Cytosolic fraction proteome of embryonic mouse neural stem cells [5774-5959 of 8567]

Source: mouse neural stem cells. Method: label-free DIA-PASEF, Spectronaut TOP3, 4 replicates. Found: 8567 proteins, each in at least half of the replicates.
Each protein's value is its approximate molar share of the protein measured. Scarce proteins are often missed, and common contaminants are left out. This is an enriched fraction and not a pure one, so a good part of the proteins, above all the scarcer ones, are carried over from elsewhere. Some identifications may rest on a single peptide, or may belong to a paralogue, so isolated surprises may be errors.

| rank | gene | protein id | description | abundance (ppm) | seen in |
| --- | --- | --- | --- | --- | --- |
| 5774 | Ppfibp1 | Q8C8U0 | Liprin-beta-1 | 11 | 4/4 |
| 5775 | Emc4 | Q9CZX9 | ER membrane protein complex subunit 4 | 11 | 4/4 |
| 5776 | Kansl2 | Q8BQR4 | KAT8 regulatory NSL complex subunit 2 | 11 | 4/4 |
| 5777 | Micos13 | Q8R404 | MICOS complex subunit MIC13 | 11 | 4/4 |
| 5778 | Atl3 | Q91YH5 | Atlastin-3 | 11 | 4/4 |
| 5779 | Rbm4b | Q8VE92 | RNA-binding protein 4B | 11 | 4/4 |
| 5780 | Ilrun | Q3TT38 | Protein ILRUN | 11 | 4/4 |
| 5781 | Samd14 | Q8K070 | Sterile alpha motif domain-containing protein 14 | 11 | 4/4 |
| 5782 | Bbs1 | Q3V3N7 | BBSome complex member BBS1 | 11 | 4/4 |
| 5783 | Prkx | Q922R0 | cAMP-dependent protein kinase catalytic subunit PRKX | 11 | 4/4 |
| 5784 | Nedd9 | O35177 | Enhancer of filamentation 1 | 11 | 4/4 |
| 5785 | Mrpl48 | Q8JZS9 | Large ribosomal subunit protein mL48 | 11 | 4/4 |
| 5786 | Trim37 | Q6PCX9 | E3 ubiquitin-protein ligase TRIM37 | 11 | 4/4 |
| 5787 | Clgn | P52194 | Calmegin | 11 | 3/4 |
| 5788 | Txnl4a | P83877 | Thioredoxin-like protein 4A | 11 | 4/4 |
| 5789 | Fbxl20 | Q9CZV8 | F-box/LRR-repeat protein 20 | 11 | 4/4 |
| 5790 | Sh2b2 | Q9JID9 | SH2B adapter protein 2 | 11 | 4/4 |
| 5791 | Enpp4 | Q8BTJ4 | Bis(5'-adenosyl)-triphosphatase enpp4 | 11 | 4/4 |
| 5792 | Spire1 | Q52KF3 | Protein spire homolog 1 | 11 | 4/4 |
| 5793 | Parl | Q5XJY4 | Presenilin-associated rhomboid-like protein, mitochondrial | 11 | 4/4 |
| 5794 | Cdipt | Q8VDP6 | CDP-diacylglycerol--inositol 3-phosphatidyltransferase | 11 | 4/4 |
| 5795 | Snrnp25 | Q8VIK1 | U11/U12 small nuclear ribonucleoprotein 25 kDa protein | 11 | 4/4 |
| 5796 | Fbxo9 | Q8BK06 | F-box only protein 9 | 11 | 4/4 |
| 5797 | Zscan26 | Q5RJ54 | Zinc finger and SCAN domain-containing protein 26 | 11 | 4/4 |
| 5798 | Lamb2 | Q61292 | Laminin subunit beta-2 | 11 | 4/4 |
| 5799 | Dmtf1 | Q8CE22 | Cyclin-D-binding Myb-like transcription factor 1 | 11 | 4/4 |
| 5800 | Ripk1 | Q60855 | Receptor-interacting serine/threonine-protein kinase 1 | 11 | 4/4 |
| 5801 | Znf318 | Q99PP2 | Zinc finger protein 318 | 11 | 4/4 |
| 5802 | Arhgef10l | A2AWP8 | Rho guanine nucleotide exchange factor 10-like protein | 11 | 4/4 |
| 5803 | Pip4p1 | Q3TWL2 | Type 1 phosphatidylinositol 4,5-bisphosphate 4-phosphatase | 11 | 4/4 |
| 5804 | Cuedc1 | Q8R3V6 | CUE domain-containing protein 1 | 11 | 4/4 |
| 5805 | Arhgap44 | Q5SSM3 | Rho GTPase-activating protein 44 | 11 | 4/4 |
| 5806 | Qsox2 | Q3TMX7 | Sulfhydryl oxidase 2 | 11 | 4/4 |
| 5807 | Rab3gap1 | Q80UJ7 | Rab3 GTPase-activating protein catalytic subunit | 11 | 4/4 |
| 5808 | Tmem50b | Q9D1X9 | Transmembrane protein 50B | 11 | 4/4 |
| 5809 | Aldh4a1 | Q8CHT0 | Delta-1-pyrroline-5-carboxylate dehydrogenase, mitochondrial | 11 | 4/4 |
| 5810 | Actr6 | Q9D864 | Actin-related protein 6 | 11 | 4/4 |
| 5811 | Cpped1 | Q8BFS6 | Serine/threonine-protein phosphatase CPPED1 | 11 | 4/4 |
| 5812 | St3gal3 | P97325 | CMP-N-acetylneuraminate-beta-1,4-galactoside alpha-2,3-sialyltransferase | 11 | 4/4 |
| 5813 | Nrp1 | P97333 | Neuropilin-1 | 11 | 4/4 |
| 5814 | Agpat1 | O35083 | 1-acyl-sn-glycerol-3-phosphate acyltransferase alpha | 11 | 4/4 |
| 5815 | Rab24 | P35290 | Ras-related protein Rab-24 | 11 | 4/4 |
| 5816 | Nup42 | Q8CIC2 | Nucleoporin NUP42 | 11 | 4/4 |
| 5817 | Rdh14 | Q9ERI6 | Retinol dehydrogenase 14 | 11 | 4/4 |
| 5818 | D17h6s53e | Q9Z1R4 | Uncharacterized protein C6orf47 homolog | 11 | 4/4 |
| 5819 | Fgfr2 | P21803 | Fibroblast growth factor receptor 2 | 11 | 4/4 |
| 5820 | Flywch1 | Q8CI03 | FLYWCH-type zinc finger-containing protein 1 | 11 | 4/4 |
| 5821 | Tbc1d14 | Q8CGA2 | TBC1 domain family member 14 | 11 | 4/4 |
| 5822 | Slc4a7 | Q8BTY2 | Sodium bicarbonate cotransporter 3 | 11 | 4/4 |
| 5823 | Mtg1 | Q8R2R6 | Mitochondrial ribosome-associated GTPase 1 | 11 | 4/4 |
| 5824 | B3glct | Q8BHT6 | Beta-1,3-glucosyltransferase | 11 | 4/4 |
| 5825 | Rgl2 | Q61193 | Ral guanine nucleotide dissociation stimulator-like 2 | 11 | 4/4 |
| 5826 | Wipf3 | P0C7L0 | WAS/WASL-interacting protein family member 3 | 11 | 4/4 |
| 5827 | Rab30 | Q923S9 | Ras-related protein Rab-30 | 11 | 4/4 |
| 5828 | Lipe | P54310 | Hormone-sensitive lipase | 11 | 4/4 |
| 5829 | Mettl25 | Q6NXH8 | Probable methyltransferase-like protein 25 | 11 | 4/4 |
| 5830 | Ttc8 | Q8VD72 | Tetratricopeptide repeat protein 8 | 11 | 4/4 |
| 5831 | Ptges2 | Q8BWM0 | Prostaglandin E synthase 2 | 11 | 4/4 |
| 5832 | Fstl1 | Q62356 | Follistatin-related protein 1 | 11 | 4/4 |
| 5833 | Rnf115 | Q9D0C1 | E3 ubiquitin-protein ligase RNF115 | 11 | 4/4 |
| 5834 | Emc10 | Q3TAS6 | ER membrane protein complex subunit 10 | 11 | 3/4 |
| 5835 | Plb1 | Q3TTY0 | Phospholipase B1, membrane-associated | 11 | 4/4 |
| 5836 | Jagn1 | Q5XKN4 | Protein jagunal homolog 1 | 11 | 4/4 |
| 5837 | Ufl1 | Q8CCJ3 | E3 UFM1-protein ligase 1 | 11 | 4/4 |
| 5838 | Tnrc6a | Q3UHK8 | Trinucleotide repeat-containing gene 6A protein | 11 | 4/4 |
| 5839 | Npat | Q8BMA5 | Protein NPAT | 11 | 4/4 |
| 5840 | Trappc14 | Q3UTZ3 | Trafficking protein particle complex subunit 14 | 11 | 4/4 |
| 5841 | Znf507 | Q6ZPY5 | Zinc finger protein 507 | 11 | 4/4 |
| 5842 | Zbtb5 | Q7TQG0 | Zinc finger and BTB domain-containing protein 5 | 11 | 4/4 |
| 5843 | Renbp | P82343 | N-acylglucosamine 2-epimerase | 11 | 4/4 |
| 5844 | Plscr3 | Q9JIZ9 | Phospholipid scramblase 3 | 11 | 4/4 |
| 5845 | Diaph2 | O70566 | Protein diaphanous homolog 2 | 11 | 4/4 |
| 5846 | Acadvl | P50544 | Very long-chain specific acyl-CoA dehydrogenase, mitochondrial | 11 | 4/4 |
| 5847 | Plekho2 | Q8K124 | Pleckstrin homology domain-containing family O member 2 | 11 | 4/4 |
| 5848 | Ndufa1 | O35683 | NADH dehydrogenase [ubiquinone] 1 alpha subcomplex subunit 1 | 11 | 3/4 |
| 5849 | Golim4 | Q8BXA1 | Golgi integral membrane protein 4 | 11 | 4/4 |
| 5850 | Nrm | Q8VC65 | Nurim | 11 | 4/4 |
| 5851 | Sdr39u1 | Q5M8N4 | Epimerase family protein SDR39U1 | 11 | 4/4 |
| 5852 | Dnm1 | P39053 | Dynamin-1 | 11 | 4/4 |
| 5853 | Kiaa1671 | Q8BRV5 | Uncharacterized protein KIAA1671 | 11 | 4/4 |
| 5854 | Fam222b | Q6P539 | Protein FAM222B | 11 | 4/4 |
| 5855 | Ptprk | P35822 | Receptor-type tyrosine-protein phosphatase kappa | 11 | 4/4 |
| 5856 | Nos1ap | Q9D3A8 | Carboxyl-terminal PDZ ligand of neuronal nitric oxide synthase protein | 11 | 4/4 |
| 5857 | Alkbh7 | Q9D6Z0 | Alpha-ketoglutarate-dependent dioxygenase alkB homolog 7, mitochondrial | 11 | 4/4 |
| 5858 | Acp6 | Q8BP40 | Lysophosphatidic acid phosphatase type 6 | 11 | 4/4 |
| 5859 | Mrps25 | Q9D125 | Small ribosomal subunit protein mS25 | 11 | 4/4 |
| 5860 | Vps13a | Q5H8C4 | Intermembrane lipid transfer protein VPS13A | 11 | 4/4 |
| 5861 | Plod2 | Q9R0B9 | Procollagen-lysine,2-oxoglutarate 5-dioxygenase 2 | 11 | 4/4 |
| 5862 | Znf579 | Q80VM4 | Zinc finger protein 579 | 11 | 4/4 |
| 5863 | Ddx59 | Q9DBN9 | Probable ATP-dependent RNA helicase DDX59 | 11 | 4/4 |
| 5864 | Itga1 | Q3V3R4 | Integrin alpha-1 | 11 | 3/4 |
| 5865 | Exo1 | Q9QZ11 | Exonuclease 1 | 11 | 4/4 |
| 5866 | Kctd10 | Q922M3 | BTB/POZ domain-containing adapter for CUL3-mediated RhoA degradation protein 3 | 11 | 4/4 |
| 5867 | Rps6ka2 | Q9WUT3 | Ribosomal protein S6 kinase alpha-2 | 11 | 4/4 |
| 5868 | Lrrc4b | P0C192 | Leucine-rich repeat-containing protein 4B | 11 | 4/4 |
| 5869 | Txnl4b | Q8BUH1 | Thioredoxin-like protein 4B | 11 | 4/4 |
| 5870 | Ctdsp1 | P58466 | Carboxy-terminal domain RNA polymerase II polypeptide A small phosphatase 1 | 11 | 4/4 |
| 5871 | Ccdc40 | Q8BI79 | Coiled-coil domain-containing protein 40 | 11 | 4/4 |
| 5872 | Fam167a | Q6P1G6 | Protein FAM167A | 11 | 4/4 |
| 5873 | Zkscan1 | Q8BGS3 | Zinc finger protein with KRAB and SCAN domains 1 | 11 | 4/4 |
| 5874 | Mcl1 | P97287 | Induced myeloid leukemia cell differentiation protein Mcl-1 homolog | 11 | 4/4 |
| 5875 | Scube3 | Q66PY1 | Signal peptide, CUB and EGF-like domain-containing protein 3 | 11 | 4/4 |
| 5876 | Fam210a | Q8BGY7 | Protein FAM210A | 11 | 3/4 |
| 5877 | Adarb1 | Q91ZS8 | Double-stranded RNA-specific editase 1 | 11 | 4/4 |
| 5878 | Chka | O54804 | Choline kinase alpha | 11 | 4/4 |
| 5879 | Abhd14b | Q8VCR7 | Putative protein-lysine deacylase ABHD14B | 11 | 4/4 |
| 5880 | Itpkc | Q7TS72 | Inositol-trisphosphate 3-kinase C | 11 | 4/4 |
| 5881 | Cenps | Q9D084 | Centromere protein S | 11 | 4/4 |
| 5882 | Slf1 | Q8R3P9 | SMC5-SMC6 complex localization factor protein 1 | 11 | 4/4 |
| 5883 | Myo9a | Q8C170 | Unconventional myosin-IXa | 11 | 4/4 |
| 5884 | Bloc1s4 | Q8VED2 | Biogenesis of lysosome-related organelles complex 1 subunit 4 | 11 | 4/4 |
| 5885 | Efs | Q64355 | Embryonal Fyn-associated substrate | 11 | 4/4 |
| 5886 | Ggnbp2 | Q5SV77 | Gametogenetin-binding protein 2 | 11 | 4/4 |
| 5887 | Lipg | Q9WVG5 | Endothelial lipase | 11 | 3/4 |
| 5888 | Fgfrl1 | Q91V87 | Fibroblast growth factor receptor-like 1 | 11 | 4/4 |
| 5889 | Znf687 | Q9D2D7 | Zinc finger protein 687 | 11 | 4/4 |
| 5890 | Pdzd8 | B9EJ80 | PDZ domain-containing protein 8 | 11 | 4/4 |
| 5891 | Fgfr1 | P16092 | Fibroblast growth factor receptor 1 | 11 | 4/4 |
| 5892 | Podxl | Q9R0M4 | Podocalyxin | 11 | 4/4 |
| 5893 | Cep290 | Q6A078 | Centrosomal protein of 290 kDa | 11 | 4/4 |
| 5894 | Kiaa0232 | Q80U59 | Uncharacterized protein KIAA0232 | 11 | 4/4 |
| 5895 | Cc2d1a | Q8K1A6 | Coiled-coil and C2 domain-containing protein 1A | 11 | 4/4 |
| 5896 | Phrf1 | A6H619 | PHD and RING finger domain-containing protein 1 | 11 | 4/4 |
| 5897 | Mtx2 | O88441 | Metaxin-2 | 11 | 4/4 |
| 5898 | Plcl1 | Q3USB7 | Inactive phospholipase C-like protein 1 | 11 | 4/4 |
| 5899 | Ankrd46 | Q8BTZ5 | Ankyrin repeat domain-containing protein 46 | 11 | 4/4 |
| 5900 | Pstk | Q8BP74 | L-seryl-tRNA(Sec) kinase | 11 | 4/4 |
| 5901 | Rad54l | P70270 | DNA repair and recombination protein RAD54-like | 11 | 4/4 |
| 5902 | Stx16 | Q8BVI5 | Syntaxin-16 | 11 | 4/4 |
| 5903 | Pde2a | Q922S4 | cGMP-dependent 3',5'-cyclic phosphodiesterase | 11 | 4/4 |
| 5904 | Syce2 | Q505B8 | Synaptonemal complex central element protein 2 | 11 | 4/4 |
| 5905 | Hmg20b | Q9Z104 | SWI/SNF-related matrix-associated actin-dependent regulator of chromatin subfamily E member 1-related | 11 | 4/4 |
| 5906 | Nsd3 | Q6P2L6 | Histone-lysine N-methyltransferase NSD3 | 11 | 4/4 |
| 5907 | Znf414 | Q9DCK4 | Zinc finger protein 414 | 11 | 3/4 |
| 5908 | Msl2 | Q69ZF8 | E3 ubiquitin-protein ligase MSL2 | 11 | 4/4 |
| 5909 | Pnkd | Q69ZP3 | Probable thioesterase PNKD | 11 | 4/4 |
| 5910 | Isca1 | Q9D924 | Iron-sulfur cluster assembly 1 homolog, mitochondrial | 11 | 4/4 |
| 5911 | Hykk | Q5U5V2 | Hydroxylysine kinase | 11 | 4/4 |
| 5912 | Taf1c | Q6PDZ2 | TATA box-binding protein-associated factor RNA polymerase I subunit C | 11 | 4/4 |
| 5913 | Fv1 | P70213 | Friend virus susceptibility protein 1 | 11 | 4/4 |
| 5914 | Bex1 | Q9R224 | Protein BEX1 | 11 | 4/4 |
| 5915 | Rnf146 | Q9CZW6 | E3 ubiquitin-protein ligase RNF146 | 11 | 4/4 |
| 5916 | Baz1b | Q9Z277 | Tyrosine-protein kinase BAZ1B | 11 | 4/4 |
| 5917 | Bckdk | O55028 | Branched-chain alpha-ketoacid dehydrogenase kinase | 11 | 4/4 |
| 5918 | Aamdc | Q8R0P4 | Mth938 domain-containing protein | 11 | 4/4 |
| 5919 | Kiaa1328 | Q6NZK5 | Protein hinderin | 11 | 4/4 |
| 5920 | Gfpt2 | Q9Z2Z9 | Glutamine--fructose-6-phosphate aminotransferase [isomerizing] 2 | 11 | 4/4 |
| 5921 | Mtss1 | Q8R1S4 | Protein MTSS 1 | 11 | 4/4 |
| 5922 | Lsamp | Q8BLK3 | Limbic system-associated membrane protein | 10 | 4/4 |
| 5923 | Dpm3 | Q9D1Q4 | Dolichol-phosphate mannosyltransferase subunit 3 | 10 | 4/4 |
| 5924 | Mrpl30 | Q9D7N6 | Large ribosomal subunit protein uL30m | 10 | 4/4 |
| 5925 | Os9 | Q8K2C7 | Protein OS-9 | 10 | 4/4 |
| 5926 | Plch1 | Q4KWH5 | 1-phosphatidylinositol 4,5-bisphosphate phosphodiesterase eta-1 | 10 | 4/4 |
| 5927 | Lyn | P25911 | Tyrosine-protein kinase Lyn | 10 | 3/4 |
| 5928 | Nsd1 | O88491 | Histone-lysine N-methyltransferase, H3 lysine-36 specific | 10 | 4/4 |
| 5929 | Iftap | Q9CQI4 | Intraflagellar transport-associated protein | 10 | 4/4 |
| 5930 | Pick1 | Q62083 | PRKCA-binding protein | 10 | 4/4 |
| 5931 | Rtn4rl2 | Q7M6Z0 | Reticulon-4 receptor-like 2 | 10 | 4/4 |
| 5932 | Zfyve21 | Q8VCM3 | Zinc finger FYVE domain-containing protein 21 | 10 | 4/4 |
| 5933 | Celsr3 | Q91ZI0 | Cadherin EGF LAG seven-pass G-type receptor 3 | 10 | 4/4 |
| 5934 | Gna12 | P27600 | Guanine nucleotide-binding protein subunit alpha-12 | 10 | 4/4 |
| 5935 | Churc1 | Q6DG52 | Protein Churchill | 10 | 4/4 |
| 5936 | Bap1 | Q99PU7 | Ubiquitin carboxyl-terminal hydrolase BAP1 | 10 | 4/4 |
| 5937 | Noa1 | Q9JJG9 | Nitric oxide-associated protein 1 | 10 | 4/4 |
| 5938 | Bcorl1 | A2AQH4 | BCL-6 corepressor-like protein 1 | 10 | 2/4 |
| 5939 | Selenok | Q9JLJ1 | Selenoprotein K | 10 | 4/4 |
| 5940 | Arfgef2 | A2A5R2 | Brefeldin A-inhibited guanine nucleotide-exchange protein 2 | 10 | 4/4 |
| 5941 | Ephb4 | P54761 | Ephrin type-B receptor 4 | 10 | 4/4 |
| 5942 | Crat | P47934 | Carnitine O-acetyltransferase | 10 | 4/4 |
| 5943 | Tet3 | Q8BG87 | Methylcytosine dioxygenase TET3 | 10 | 4/4 |
| 5944 | Tab2 | Q99K90 | TGF-beta-activated kinase 1 and MAP3K7-binding protein 2 | 10 | 4/4 |
| 5945 | Casp8 | O89110 | Caspase-8 | 10 | 4/4 |
| 5946 | Ppp1r37 | Q8BKR5 | Protein phosphatase 1 regulatory subunit 37 | 10 | 4/4 |
| 5947 | Dynlt3 | P56387 | Dynein light chain Tctex-type 3 | 10 | 4/4 |
| 5948 | Dnajc16 | Q80TN4 | DnaJ homolog subfamily C member 16 | 10 | 4/4 |
| 5949 | Sap30l | Q5SQF8 | Histone deacetylase complex subunit SAP30L | 10 | 3/4 |
| 5950 | Lum | P51885 | Lumican | 10 | 4/4 |
| 5951 | S100a10 | P08207 | Protein S100-A10 | 10 | 4/4 |
| 5952 | Gosr2 | O35166 | Golgi SNAP receptor complex member 2 | 10 | 4/4 |
| 5953 | Traf3ip1 | Q149C2 | TRAF3-interacting protein 1 | 10 | 4/4 |
| 5954 | Znf281 | Q99LI5 | Zinc finger protein 281 | 10 | 4/4 |
| 5955 | Cd248 | Q91V98 | Endosialin | 10 | 4/4 |
| 5956 | Plppr3 | Q7TPB0 | Phospholipid phosphatase-related protein type 3 | 10 | 4/4 |
| 5957 | Sp3 | O70494 | Transcription factor Sp3 | 10 | 4/4 |
| 5958 | Haghl | Q9DB32 | Hydroxyacylglutathione hydrolase-like protein | 10 | 4/4 |
| 5959 | Tmem163 | Q8C996 | Transmembrane protein 163 | 10 | 4/4 |